== Proteins in bronchoalveolar lavage fluid from healthy adults (rows 1–229 of 1834) ==

Bronchoalveolar lavage fluid was collected from healthy community volunteers who served as controls in a tuberculosis study. The fluid is recovered after saline is washed into the airways, so it carries plasma proteins that leak across the alveolar barrier along with proteins secreted by airway and alveolar cells. Samples were treated with chloroform and methanol to inactivate any mycobacteria, and the protein pellet was digested and analysed by mass spectrometry.

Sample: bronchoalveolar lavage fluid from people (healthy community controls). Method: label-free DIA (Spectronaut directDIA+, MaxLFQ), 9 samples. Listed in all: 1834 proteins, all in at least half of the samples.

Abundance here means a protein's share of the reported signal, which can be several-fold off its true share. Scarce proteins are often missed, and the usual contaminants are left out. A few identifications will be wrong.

ALB (Albumin): 27%; IGHG1 (Immunoglobulin heavy constant gamma 1): 17%; IGHG3 (Immunoglobulin heavy constant gamma 3): 7.7%; IGKC (Immunoglobulin kappa constant): 7.5%; IGHG2 (Immunoglobulin heavy constant gamma 2): 4.2%; IGHA2 (Immunoglobulin heavy constant alpha 2): 2.9%; TF (Serotransferrin): 2.7%; IGHA1 (Immunoglobulin heavy constant alpha 1): 2.6%; SFTPA1 (Pulmonary surfactant-associated protein A1): 2.6%; SERPINA1 (Alpha-1-antitrypsin): 1.3%; IGLL5 (Immunoglobulin lambda-like polypeptide 5): 1.3%; LYZ (Lysozyme C): 1.2%; HP (Haptoglobin): 1%; ACTB (Actin, cytoplasmic 1): 0.8%; PIGR (Polymeric immunoglobulin receptor): 0.8%; HPX (Hemopexin): 0.78%; KLK1 (Kallikrein-1): 0.64%, seen in 8 of 9; IGHV3OR16-9 (Immunoglobulin heavy variable 3/OR16-9 (non-functional)): 0.6%; ALDH3A1 (Aldehyde dehydrogenase, dimeric NADP-preferring): 0.49%; IGHG4 (Immunoglobulin heavy constant gamma 4): 0.43%; C3 (Complement C3): 0.41%; HBA1 (Hemoglobin subunit alpha): 0.39%; GSTP1 (Glutathione S-transferase P): 0.39%; HMGB1 (High mobility group protein B1): 0.35%, seen in 7 of 9; IGKV3-20 (Immunoglobulin kappa variable 3-20): 0.32%; CAPS (Calcyphosin): 0.31%.
JCHAIN (Immunoglobulin J chain): 0.27%; GSTA1 (Glutathione S-transferase A1): 0.25%; BPIFB1 (BPI fold-containing family B member 1): 0.24%; HBB (Hemoglobin subunit beta): 0.23%; IGKV3-11 (Immunoglobulin kappa variable 3-11): 0.22%; DMBT1 (Scavenger receptor cysteine-rich domain-containing protein DMBT1): 0.22%; CP (Ceruloplasmin): 0.2%; PRDX1 (Peroxiredoxin-1): 0.2%; FBP1 (Fructose-1,6-bisphosphatase 1): 0.19%; PFN1 (Profilin-1): 0.17%; PPIA (Peptidyl-prolyl cis-trans isomerase A): 0.17%; ANXA1 (Annexin A1): 0.16%; LTF (Lactotransferrin): 0.16%; SERPINA3 (Alpha-1-antichymotrypsin): 0.15%; AHSG (Alpha-2-HS-glycoprotein): 0.14%; PRDX5 (Peroxiredoxin-5, mitochondrial): 0.13%; A2M (Alpha-2-macroglobulin): 0.13%; TPPP3 (Tubulin polymerization-promoting protein family member 3): 0.13%; IGHM (Immunoglobulin heavy constant mu): 0.13%; RDX (Radixin): 0.12%; IGKV3D-20 (Immunoglobulin kappa variable 3D-20): 0.12%; A1BG (Alpha-1B-glycoprotein): 0.12%; GSN (Gelsolin): 0.12%; ANXA2 (Annexin A2): 0.12%; IGHV3-72 (Immunoglobulin heavy variable 3-72): 0.12%; SFTPD (Pulmonary surfactant-associated protein D): 0.12%.
ANXA5 (Annexin A5): 0.12%; LGALS3BP (Galectin-3-binding protein): 0.11%; GC (Vitamin D-binding protein): 0.1%; CFB (Complement factor B): 0.099%; FGB (Fibrinogen beta chain): 0.099%; SCGB1A1 (Uteroglobin): 0.099%; LCP1 (Plastin-2): 0.097%; ALDH1A1 (Aldehyde dehydrogenase 1A1): 0.092%; ALDOA (Fructose-bisphosphate aldolase A): 0.091%; CTSD (Cathepsin D): 0.09%; APOH (Beta-2-glycoprotein 1): 0.089%; TPI1 (Triosephosphate isomerase): 0.082%; EPX (Eosinophil peroxidase): 0.081%; C4A (Complement C4-A): 0.08%; FABP4 (Fatty acid-binding protein, adipocyte): 0.077%; HRG (Histidine-rich glycoprotein): 0.069%; AZGP1 (Zinc-alpha-2-glycoprotein): 0.068%; FN1 (Fibronectin): 0.067%; CLU (Clusterin): 0.065%; HSPA8 (Heat shock cognate 71 kDa protein): 0.064%; TTR (Transthyretin): 0.064%; CAPG (Macrophage-capping protein): 0.063%; SFTPB (Pulmonary surfactant-associated protein B): 0.061%; TALDO1 (Transaldolase): 0.06%; F11 (Coagulation factor XI): 0.059%, seen in 6 of 9; IGHV3OR16-13 (Immunoglobulin heavy variable 3/OR16-13 (non-functional)): 0.059%, seen in 8 of 9.
NAPSA (Napsin-A): 0.059%; FGG (Fibrinogen gamma chain): 0.059%; TAGLN2 (Transgelin-2): 0.059%; SERPING1 (Plasma protease C1 inhibitor): 0.059%; IGKV4-1 (Immunoglobulin kappa variable 4-1): 0.058%; VTN (Vitronectin): 0.055%; KNG1 (Kininogen-1): 0.055%; YWHAZ (14-3-3 protein zeta/delta): 0.055%; CFL1 (Cofilin-1): 0.054%; IGHV1OR15-1 (Immunoglobulin heavy variable 1/OR15-1 (non-functional)): 0.053%; ALDH2 (Aldehyde dehydrogenase, mitochondrial): 0.051%; SELENBP1 (Methanethiol oxidase): 0.05%; FABP5 (Fatty acid-binding protein 5): 0.05%; FTL (Ferritin light chain): 0.049%; ORM1 (Alpha-1-acid glycoprotein 1): 0.049%; FGA (Fibrinogen alpha chain): 0.048%; ICAM1 (Intercellular adhesion molecule 1): 0.047%; IGLV1-47 (Immunoglobulin lambda variable 1-47): 0.045%; ACTA1 (Actin, alpha skeletal muscle): 0.044%; PEBP1 (Phosphatidylethanolamine-binding protein 1): 0.043%; LGALS3 (Galectin-3): 0.043%; APOA1 (Apolipoprotein A-I): 0.041%; VIM (Vimentin): 0.04%; CFH (Complement factor H): 0.04%; MDH1 (Malate dehydrogenase, cytoplasmic): 0.039%; HSP90AB1 (Heat shock protein HSP 90-beta): 0.038%.
PARK7 (Parkinson disease protein 7): 0.037%; YWHAB (14-3-3 protein beta/alpha): 0.036%; CAP1 (Adenylyl cyclase-associated protein 1): 0.036%; FCGBP (IgGFc-binding protein): 0.036%; S100A11 (Protein S100-A11): 0.036%; HSP90AA1 (Heat shock protein HSP 90-alpha): 0.034%; YWHAE (14-3-3 protein epsilon): 0.034%; IGKV3D-15 (Immunoglobulin kappa variable 3D-15): 0.034%; SERPINC1 (Antithrombin-III): 0.034%; PGK1 (Phosphoglycerate kinase 1): 0.033%; ITIH2 (Inter-alpha-trypsin inhibitor heavy chain H2): 0.033%; CLIC1 (Chloride intracellular channel protein 1): 0.033%; EZR (Ezrin): 0.033%; SLPI (Antileukoproteinase): 0.032%; IGLL1 (Immunoglobulin lambda-like polypeptide 1): 0.032%; ALDH3B1 (Aldehyde dehydrogenase family 3 member B1): 0.031%; MSN (Moesin): 0.031%; NPC2 (NPC intracellular cholesterol transporter 2): 0.031%; TKT (Transketolase): 0.03%; TXN (Thioredoxin): 0.029%; LCN2 (Neutrophil gelatinase-associated lipocalin): 0.029%; IGHV5-10-1 (Immunoglobulin heavy variable 5-10-1): 0.028%; ENO1 (Alpha-enolase): 0.028%; CST3 (Cystatin-C): 0.028%; ADH7 (All-trans-retinol dehydrogenase [NAD(+)] ADH7): 0.028%; SFTPA2 (Pulmonary surfactant-associated protein A2): 0.027%.
QSOX1 (Sulfhydryl oxidase 1): 0.027%; GSTO1 (Glutathione S-transferase omega-1): 0.027%; AMBP (Protein AMBP): 0.026%; ASAH1 (Acid ceramidase): 0.026%; IGHV1-2 (Immunoglobulin heavy variable 1-2): 0.025%; SERPINB1 (Leukocyte elastase inhibitor): 0.025%; AKR1C1 (Aldo-keto reductase family 1 member C1): 0.025%; PGAM1 (Phosphoglycerate mutase 1): 0.025%; CFI (Complement factor I): 0.025%; C4BPA (C4b-binding protein alpha chain): 0.025%; CNDP2 (Cytosolic non-specific dipeptidase): 0.024%; SERPINF1 (Pigment epithelium-derived factor): 0.023%; IGHV3OR16-12 (Immunoglobulin heavy variable 3/OR16-12 (non-functional)): 0.023%; AKR1B1 (Aldo-keto reductase family 1 member B1): 0.023%; ACTN1 (Alpha-actinin-1): 0.022%; EFEMP1 (EGF-containing fibulin-like extracellular matrix protein 1): 0.022%; AKR1A1 (Aldo-keto reductase family 1 member A1): 0.022%; PRDX6 (Peroxiredoxin-6): 0.022%; ANXA4 (Annexin A4): 0.022%; LTA4H (Leukotriene A-4 hydrolase): 0.021%; ARHGDIA (Rho GDP-dissociation inhibitor 1): 0.021%; IGHV2-70D (Immunoglobulin heavy variable 2-70D): 0.021%; IGHV3-7 (Immunoglobulin heavy variable 3-7): 0.021%; AGT (Angiotensinogen): 0.021%; CA1 (Carbonic anhydrase 1): 0.021%; IGLV3-9 (Immunoglobulin lambda variable 3-9): 0.021%, seen in 8 of 9.
AK1 (Adenylate kinase isoenzyme 1): 0.02%; PTGES3 (Prostaglandin E synthase 3): 0.02%; HLA-DRA (HLA class II histocompatibility antigen, DR alpha chain): 0.019%; PKM (Pyruvate kinase PKM): 0.019%; PRKCSH (Glucosidase 2 subunit beta): 0.019%; F2 (Prothrombin): 0.019%; PSMB6 (Proteasome subunit beta type-6): 0.019%; ORM2 (Alpha-1-acid glycoprotein 2): 0.019%; C9 (Complement component C9): 0.018%; PGD (6-phosphogluconate dehydrogenase, decarboxylating): 0.018%; CSTB (Cystatin-B): 0.018%; IGHV1-69 (Immunoglobulin heavy variable 1-69): 0.018%; TXNRD1 (Thioredoxin reductase 1, cytoplasmic): 0.018%; NQO1 (NAD(P)H dehydrogenase [quinone] 1): 0.018%; C2 (Complement C2): 0.017%; GLOD4 (Glyoxalase domain-containing protein 4): 0.017%; MUC5B (Mucin-5B): 0.017%; SERPINF2 (Alpha-2-antiplasmin): 0.017%; PGLYRP2 (N-acetylmuramoyl-L-alanine amidase): 0.017%; IGLV1-51 (Immunoglobulin lambda variable 1-51): 0.017%; MRC1 (Macrophage mannose receptor 1): 0.017%; ITIH4 (Inter-alpha-trypsin inhibitor heavy chain H4): 0.017%; FLNA (Filamin-A): 0.016%; TGM2 (Protein-glutamine gamma-glutamyltransferase 2): 0.016%; SERPINB6 (Serpin B6): 0.016%; AKR1C2 (Aldo-keto reductase family 1 member C2): 0.016%.
UBA1 (Ubiquitin-like modifier-activating enzyme 1): 0.016%; NME2 (Nucleoside diphosphate kinase B): 0.016%; RO60 (RNA-binding protein RO60): 0.015%; IGHV3-49 (Immunoglobulin heavy variable 3-49): 0.015%; PRDX2 (Peroxiredoxin-2): 0.015%; EEF1A1 (Elongation factor 1-alpha 1): 0.015%, seen in 5 of 9; ANXA3 (Annexin A3): 0.015%; SERPINA7 (Thyroxine-binding globulin): 0.015%; LRG1 (Leucine-rich alpha-2-glycoprotein): 0.015%; IGHV6-1 (Immunoglobulin heavy variable 6-1): 0.015%; PEBP4 (Phosphatidylethanolamine-binding protein 4): 0.014%; CAT (Catalase): 0.014%; CD44 (CD44 antigen): 0.013%; CAPZA1 (F-actin-capping protein subunit alpha-1): 0.013%; CTSC (Dipeptidyl peptidase 1): 0.013%; PLG (Plasminogen): 0.013%; B2M (Beta-2-microglobulin): 0.013%; MUC1 (Mucin-1): 0.013%; IGHD (Immunoglobulin heavy constant delta): 0.013%; IGLV1-44 (Immunoglobulin lambda variable 1-44): 0.013%; IGLV1-40 (Immunoglobulin lambda variable 1-40): 0.013%; CTSB (Cathepsin B): 0.012%; IGLV8-61 (Immunoglobulin lambda variable 8-61): 0.012%; FTH1 (Ferritin heavy chain): 0.012%; GSR (Glutathione reductase, mitochondrial): 0.012%; GPRC5A (Retinoic acid-induced protein 3): 0.012%.
C4B (Complement C4-B): 0.012%; ITIH1 (Inter-alpha-trypsin inhibitor heavy chain H1): 0.012%; CAPN1 (Calpain-1 catalytic subunit): 0.012%; TPM4 (Tropomyosin alpha-4 chain): 0.012%; EEF2 (Elongation factor 2): 0.012%; C7 (Complement component C7): 0.012%; CD9 (CD9 antigen): 0.012%; ARHGDIB (Rho GDP-dissociation inhibitor 2): 0.012%; GDI2 (Rab GDP dissociation inhibitor beta): 0.011%; CBR1 (Carbonyl reductase [NADPH] 1): 0.011%; AFM (Afamin): 0.011%; RNH1 (Ribonuclease inhibitor): 0.011%; COTL1 (Coactosin-like protein): 0.011%; GPI (Glucose-6-phosphate isomerase): 0.011%; ENO2 (Gamma-enolase): 0.011%; IGKV2-30 (Immunoglobulin kappa variable 2-30): 0.011%, seen in 7 of 9; CTSH (Pro-cathepsin H): 0.01%; HBD (Hemoglobin subunit delta): 0.01%; IGLV3-21 (Immunoglobulin lambda variable 3-21): 0.01%; SAMHD1 (Deoxynucleoside triphosphate triphosphohydrolase SAMHD1): 0.01%, seen in 8 of 9; EIF4A1 (Eukaryotic initiation factor 4A-I): 0.01%.

Plasma proteins such as albumin, immunoglobulins and transferrin dominate, as expected for lavage fluid. Lung-derived proteins also rank highly: surfactant protein A1, the polymeric immunoglobulin receptor, BPIFB1 and lysozyme from airway secretions, and calcyphosin and TPPP3, which are typical of ciliated epithelium. Haemoglobin is detected and may reflect a small amount of blood in the lavage.